Photosystem II CP43 reaction center protein (psbC), Chlamydomonas reinhardtii [P10898]

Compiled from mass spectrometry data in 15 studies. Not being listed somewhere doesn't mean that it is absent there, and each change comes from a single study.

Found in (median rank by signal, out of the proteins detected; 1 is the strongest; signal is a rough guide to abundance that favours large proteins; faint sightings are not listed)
- cultured cells | #31 of 1900 (12 studies, middle half 20 to 36)

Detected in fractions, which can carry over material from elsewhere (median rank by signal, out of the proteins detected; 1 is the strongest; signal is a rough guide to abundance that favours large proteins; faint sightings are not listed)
- cultured cells, thylakoids | #6 of 2200 (1 study)
- cultured cells, membranes | #6 of 1800 (1 study)
- thylakoids, BN-PAGE gel region | #6 of 820 (1 study)
- chloroplasts, thylakoid membranes | #14 of 380 (1 study)

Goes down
- Chlamydomonas reinhardtii cells grown photoautotrophically in TP medium (strains CC-124, CC-125 and CC-4375 IFT46::YFP); high light for 24 h vs normal light: 1.9-fold (n=12)